Title: NDUFB5, NADH:ubiquinone oxidoreductase subunit B5, Chlorocebus sabaeus

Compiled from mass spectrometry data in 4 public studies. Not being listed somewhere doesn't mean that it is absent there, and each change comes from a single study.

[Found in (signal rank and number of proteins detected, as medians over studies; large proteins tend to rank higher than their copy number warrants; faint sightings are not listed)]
• Vero E6 cells  rank 1300 of 5100 (2 studies, 690 to 1800)
• Vero E6 cells (Chlorocebus sabaeus with Severe acute respiratory syndrome coronavirus 2)  rank 1400 of 5300 (2 studies, 830 to 2000)
• COS-7 cells  rank 2600 of 7900 (1 study)